== Insulin gene enhancer protein ISL-1 (ISL1), Homo sapiens ==

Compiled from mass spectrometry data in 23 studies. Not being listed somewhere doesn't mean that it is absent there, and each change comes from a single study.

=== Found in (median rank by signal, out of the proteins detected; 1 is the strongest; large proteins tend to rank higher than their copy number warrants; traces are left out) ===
- NBL-S cells | rank 1900 of 3900 (1 study)
- SH-SY5Y cells | rank 3100 of 7500 (12 studies, middle half 2700 to 3800)
- NLF cells | rank 2100 of 3600 (1 study)
- SK-N-BE(2) cells (Homo sapiens with Human alphaherpesvirus 3) | rank 2700 of 5600 (1 study)
- SK-N-BE(2) cells | rank 2900 of 5600 (1 study)
- BE(2)-C cells | rank 3400 of 7400 (1 study)
- MAST109 cells | rank 4000 of 8700 (1 study)
- iPSC-derived neurons | rank 3700 of 7500 (2 studies, 3000 to 4400)
- KCNR cells | rank 4000 of 8700 (1 study)
- Merkel cell carcinoma xenograft tumor (Homo sapiens with Mus musculus) | rank 4700 of 11000 (1 study)
- Mast97 cells | rank 4200 of 8700 (1 study)
- induced neurons | rank 4500 of 6900 (2 studies, 4100 to 4800)
- iPSC-derived cardiomyocytes | rank 6400 of 11000 (1 study)

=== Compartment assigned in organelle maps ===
- nucleus | iNeurons

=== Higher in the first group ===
- day 3 vs day 0 of doxycycline-induced NGN3 differentiation — human NGN3-inducible iPSC-derived neurons (NGN3m line) differentiated in culture — quantified only in Day 3 (n=3)
- day 5 vs day 0 of doxycycline-induced NGN3 differentiation — human NGN3-inducible iPSC-derived neurons (NGN3m line) differentiated in culture — quantified only in Day 5 (n=3)
- day 5 vs day 3 of doxycycline-induced NGN3 differentiation — human NGN3-inducible iPSC-derived neurons (NGN3m line) differentiated in culture — 3-fold (n=3)
- 4 days vs 0 min of differentiation — human pluripotent stem cells differentiating into cerebral organoids — 2.4-fold (n=4)
- 8 days vs 0 min of differentiation — human pluripotent stem cells differentiating into cerebral organoids — 15-fold (n=4)

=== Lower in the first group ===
- FAM134A/B/C, TEX264 and CCPG1 quintuple knockout vs wild type — day-12 induced neurons derived from human H9 embryonic stem cells — 1.4-fold (n=3)
- ATG12 knockout vs wild type — day-12 induced neurons derived from human H9 embryonic stem cells — 1.9-fold (n=3)
- heterozygous USP7 knockout vs wild type, undifferentiated — human SH-SY5Y neuroblastoma cells — 2.1-fold (n=3)
- differentiation for 10 days vs undifferentiated, wild type — human SH-SY5Y neuroblastoma cells — 2.7-fold (n=3)

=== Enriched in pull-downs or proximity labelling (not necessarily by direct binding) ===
- AMP-Rlig1 pull-down vs bead control, unstressed cells — pull-downs with recombinant AMP-Rlig1 from lysates of human HEK293 Rlig1-knockout cells vs pull-downs with beads alone from lysates of human HEK293 Rlig1-knockout cells — quantified only in AMP-Rlig1 (n=3)
- K57A-Rlig1 pull-down vs bead control, unstressed cells — pull-downs with recombinant K57A-Rlig1 from lysates of human HEK293 Rlig1-knockout cells vs pull-downs with beads alone from lysates of human HEK293 Rlig1-knockout cells — quantified only in K57A-Rlig1 (n=3)

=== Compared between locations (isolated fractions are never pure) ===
- neurites vs somata, wild-type ZNF804A — Homo sapiens iPSC-derived cortical neurons — 2.4-fold lower (n=5)

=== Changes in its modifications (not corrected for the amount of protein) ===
- S148 phosphorylation (P61371): 8 days vs 0 min of differentiation — human pluripotent stem cells differentiating into cerebral organoids — 6-fold higher (n=4)